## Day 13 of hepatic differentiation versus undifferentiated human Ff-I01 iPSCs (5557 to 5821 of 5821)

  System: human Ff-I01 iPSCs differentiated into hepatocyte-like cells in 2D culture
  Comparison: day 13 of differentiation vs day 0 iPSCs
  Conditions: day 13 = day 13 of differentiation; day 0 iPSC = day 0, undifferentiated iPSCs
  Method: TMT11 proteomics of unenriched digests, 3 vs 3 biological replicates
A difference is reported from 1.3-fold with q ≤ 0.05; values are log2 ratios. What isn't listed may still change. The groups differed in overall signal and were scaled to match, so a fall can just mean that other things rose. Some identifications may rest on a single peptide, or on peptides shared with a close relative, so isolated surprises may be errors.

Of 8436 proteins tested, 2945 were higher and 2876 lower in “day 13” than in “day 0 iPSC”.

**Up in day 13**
MGST1: +0.5, 3/3 agree; TMSB10: +0.5, 3/3 agree; SEC24D: +0.5, 3/3 agree; SCYL1: +0.5, 3/3 agree; ALG8: +0.5, 3/3 agree; NME3: +0.5, 3/3 agree; ANKIB1: +0.5, 3/3 agree; COQ9: +0.5, 3/3 agree; THNSL1: +0.5, 3/3 agree; PARVA: +0.5, 3/3 agree; HELZ: +0.5, 3/3 agree; ACSS2: +0.5, 3/3 agree; PPP1R12C: +0.5, 3/3 agree; PPIF: +0.5, 3/3 agree; STAG1: +0.5, 3/3 agree; PTPMT1: +0.5, 3/3 agree; MCF2L: +0.5, 3/3 agree; PGAM5: +0.5, 3/3 agree; BCL7C: +0.5, 3/3 agree; GCC2: +0.5, 3/3 agree.
H7C417 (CRAL-TRIO domain-containing protein): +0.5, 3/3 agree; SNAPIN: +0.5, 3/3 agree; OSBPL2: +0.5, 3/3 agree; DUSP3: +0.5, 3/3 agree; H1-5: +0.5, 3/3 agree; ATP5MK: +0.5, 3/3 agree; MRPL15: +0.5, 3/3 agree; SPTBN1: +0.5, 3/3 agree; IDH3B: +0.5, 3/3 agree; PHF3: +0.5, 3/3 agree; MRPS10: +0.5, 3/3 agree; MTX1: +0.5, 3/3 agree; MRPL49: +0.5, 3/3 agree; FXR2: +0.5, 3/3 agree; NFU1: +0.5, 3/3 agree; CNIH4: +0.5, 3/3 agree; NDUFS3: +0.5, 3/3 agree; NSF: +0.5, 3/3 agree; IRF2BP2: +0.5, 3/3 agree; RPS6KA3: +0.5, 3/3 agree.
ITPKC: +0.5, 3/3 agree; SPG21: +0.5, 3/3 agree; HDAC6: +0.5, 3/3 agree; KIF13B: +0.5, 3/3 agree; RAB2B: +0.5, 3/3 agree; NOP56: +0.5, 3/3 agree; ZFYVE16: +0.5, 3/3 agree; UQCR10: +0.5, 3/3 agree; COX7C: +0.5, 3/3 agree; ZFTRAF1: +0.5, 3/3 agree; RIOK3: +0.5, 3/3 agree; SEMA4C: +0.5, 3/3 agree; STUB1: +0.5, 3/3 agree; NEDD4L: +0.5, 3/3 agree; PYCR2: +0.5, 3/3 agree; SLC30A9: +0.5, 3/3 agree; NDUFA4: +0.5, 3/3 agree; PMPCB: +0.5, 3/3 agree; DTNB: +0.5, 3/3 agree; ECSIT: +0.5, 3/3 agree.
AGPS: +0.5, 3/3 agree; SNX3: +0.5, 3/3 agree; SFPQ: +0.5, 3/3 agree; MRPS26: +0.5, 3/3 agree; FXN: +0.5, 3/3 agree; MRPL45: +0.5, 3/3 agree; FBXL20: +0.5, 3/3 agree; MICU1: +0.5, 3/3 agree; SURF6: +0.5, 3/3 agree; NDUFS7: +0.5, 3/3 agree; SCRIB: +0.5, 3/3 agree; MRPL57: +0.5, 3/3 agree; MED12: +0.5, 3/3 agree; TMEM223: +0.5, 3/3 agree; MRPS5: +0.5, 3/3 agree; CCDC127: +0.5, 3/3 agree; CWC25: +0.5, 3/3 agree; PACSIN2: +0.5, 3/3 agree; TRMT10C: +0.5, 3/3 agree; ARID3A: +0.5, 3/3 agree.
H3C1: +0.5, 3/3 agree; UQCC3: +0.5, 3/3 agree; RBKS: +0.5, 3/3 agree; HNRNPA3: +0.5, 3/3 agree; PRDX5: +0.5, 3/3 agree; TCAF1: +0.5, 3/3 agree; C1orf50: +0.5, 3/3 agree; ACTR3: +0.5, 3/3 agree; PACS1: +0.5, 3/3 agree; PPIG: +0.5, 3/3 agree; GFM2: +0.5, 3/3 agree; WDR91: +0.5, 3/3 agree; MRPS24: +0.5, 3/3 agree; ABITRAM: +0.5, 3/3 agree; BCL9L: +0.5, 3/3 agree; FMNL2: +0.5, 3/3 agree; CMC4: +0.5, 3/3 agree; RBMS1: +0.4, 3/3 agree; ESYT1: +0.4, 3/3 agree; CC2D1B: +0.4, 3/3 agree.
VANGL1: +0.4, 3/3 agree; DCAF5: +0.4, 3/3 agree; RBM25: +0.4, 3/3 agree; ANKLE2: +0.4, 3/3 agree; OGFR: +0.4, 3/3 agree; PPFIA1: +0.4, 3/3 agree; TBCA: +0.4, 3/3 agree; KMT2D: +0.4, 3/3 agree; TBC1D23: +0.4, 3/3 agree; MRPL2: +0.4, 3/3 agree; CLPX: +0.4, 3/3 agree; PTCD3: +0.4, 3/3 agree; MRPS33: +0.4, 3/3 agree; FAM210A: +0.4, 3/3 agree; PFKFB4: +0.4, 3/3 agree; B4DLN1 (Mitochondrial dicarboxylate carrier): +0.4, 3/3 agree; HSPE1: +0.4, 3/3 agree; AFDN: +0.4, 3/3 agree; NCOR1: +0.4, 3/3 agree; RHOT2: +0.4, 3/3 agree.
MRPL13: +0.4, 3/3 agree; ARMH3: +0.4, 3/3 agree; MTG1: +0.4, 3/3 agree; ARHGEF5: +0.4, 3/3 agree; DDX17: +0.4, 3/3 agree; ARHGAP5: +0.4, 3/3 agree; AP2B1: +0.4, 3/3 agree; GALT: +0.4, 3/3 agree; TMX1: +0.4, 3/3 agree; MRPL22: +0.4, 3/3 agree; COX17: +0.4, 3/3 agree; SMPD4: +0.4, 3/3 agree; PLBD2: +0.4, 3/3 agree; COX16: +0.4, 3/3 agree; UFSP2: +0.4, 3/3 agree; AKT1: +0.4, 3/3 agree; TUFM: +0.4, 3/3 agree; AKAP9: +0.4, 3/3 agree; RCC1: +0.4, 3/3 agree; HNRNPUL2: +0.4, 3/3 agree.
VARS2: +0.4, 3/3 agree; LEPREL2: +0.4, 3/3 agree; VAV2: +0.4, 3/3 agree; ANKMY2: +0.4, 3/3 agree; RBBP6: +0.4, 3/3 agree; CNPY3: +0.4, 3/3 agree; WDR11: +0.4, 3/3 agree; WASL: +0.4, 3/3 agree; YTHDC1: +0.4, 3/3 agree; YARS2: +0.4, 3/3 agree; HAGH: +0.4, 3/3 agree; RAB3A: +0.4, 3/3 agree; TPD52: +0.4, 3/3 agree; DMAP1: +0.4, 3/3 agree; SDCBP: +0.4, 3/3 agree; TOP1: +0.4, 3/3 agree; CLIP1: +0.4, 3/3 agree; GTF2H3: +0.4, 3/3 agree; CDC42BPB: +0.4, 3/3 agree; COX7A2: +0.4, 3/3 agree.
SEPTIN2: +0.4, 3/3 agree; MRPL4: +0.4, 3/3 agree; CCDC51: +0.4, 3/3 agree; TUT4: +0.4, 3/3 agree; MRPS34: +0.4, 3/3 agree; RAB5A: +0.4, 3/3 agree; SARS2: +0.4, 3/3 agree.

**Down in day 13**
NECAP2: -0.4, 3/3 agree; CYCS: -0.4, 3/3 agree; NF1: -0.4, 3/3 agree; RTN4: -0.4, 3/3 agree; UCHL5: -0.4, 3/3 agree; GBE1: -0.4, 3/3 agree; AKT1S1: -0.4, 3/3 agree; RRP1B: -0.4, 3/3 agree; FAM32A: -0.4, 3/3 agree; RPP38: -0.4, 3/3 agree; PMM2: -0.4, 3/3 agree; SNX18: -0.4, 3/3 agree; EBNA1BP2: -0.4, 3/3 agree; ZNF687: -0.4, 3/3 agree; EEF1B2: -0.4, 3/3 agree; STRN: -0.4, 3/3 agree; PSMB7: -0.4, 3/3 agree; EEF1G: -0.4, 3/3 agree; RBM8A: -0.4, 3/3 agree; PRKRA: -0.4, 3/3 agree; FASTKD2: -0.4, 3/3 agree; SF3B1: -0.4, 3/3 agree; UNC119: -0.4, 3/3 agree.
WDR41: -0.4, 3/3 agree; SPEN: -0.4, 3/3 agree; MAPK14: -0.4, 3/3 agree; ROCK1: -0.4, 3/3 agree; SF3B4: -0.4, 3/3 agree; YAP1: -0.4, 3/3 agree; ESRP1: -0.4, 3/3 agree; INTS4: -0.4, 3/3 agree; H4C1: -0.4, 3/3 agree; SLK: -0.4, 3/3 agree; CCNK: -0.4, 3/3 agree; RPL19: -0.4, 3/3 agree; TIA1: -0.4, 3/3 agree; RPS19: -0.4, 3/3 agree; RPL13A: -0.4, 3/3 agree; POLR1G: -0.4, 3/3 agree; PDCD6: -0.4, 3/3 agree; PATZ1: -0.4, 3/3 agree; ZFYVE21: -0.4, 3/3 agree; DNM2: -0.4, 3/3 agree; POP1: -0.4, 3/3 agree; EIF2B4: -0.4, 3/3 agree; DDX39A: -0.4, 3/3 agree.
NSA2: -0.4, 3/3 agree; STAU1: -0.4, 3/3 agree; MED4: -0.4, 3/3 agree; PUS1: -0.4, 3/3 agree; PES1: -0.4, 3/3 agree; ADRM1: -0.4, 3/3 agree; PALS2: -0.4, 3/3 agree; MIOS: -0.4, 3/3 agree; NUP54: -0.4, 3/3 agree; WASH3P: -0.4, 3/3 agree; RAF1: -0.4, 3/3 agree; CDK5RAP1: -0.4, 3/3 agree; FUS: -0.4, 3/3 agree; PRKCI: -0.4, 3/3 agree; ROCK2: -0.4, 3/3 agree; TRIM59: -0.4, 3/3 agree; QARS1: -0.4, 3/3 agree; SF3B5: -0.4, 3/3 agree; ERICH1: -0.4, 3/3 agree; AP3B1: -0.4, 3/3 agree; NIP7: -0.4, 3/3 agree; C1QBP: -0.4, 3/3 agree; RRP12: -0.4, 3/3 agree.
EIF4A2: -0.4, 3/3 agree; NAXE: -0.4, 3/3 agree; BMS1: -0.4, 3/3 agree; PARD3: -0.4, 3/3 agree; SNRPG: -0.4, 3/3 agree; MYLK: -0.4, 3/3 agree; SUPT6H: -0.4, 3/3 agree; VPS33B: -0.4, 3/3 agree; SRP72: -0.4, 3/3 agree; USP39: -0.4, 3/3 agree; SF3A1: -0.4, 3/3 agree; SEC13: -0.4, 3/3 agree; CCZ1: -0.4, 3/3 agree; PPP1R12B: -0.4, 3/3 agree; GNL3: -0.4, 3/3 agree; DARS2: -0.4, 3/3 agree; DPY30: -0.4, 3/3 agree; PABPC1: -0.4, 3/3 agree; ARFIP1: -0.4, 3/3 agree; SNRPB2: -0.4, 3/3 agree; EXOSC10: -0.4, 3/3 agree; ANKHD1: -0.4, 3/3 agree; VPS28: -0.4, 3/3 agree.
RABEP1: -0.4, 3/3 agree; ILF2: -0.4, 3/3 agree; PRRC2C: -0.4, 3/3 agree; CETN2: -0.4, 3/3 agree; KNOP1: -0.4, 3/3 agree; TRAPPC3: -0.4, 3/3 agree.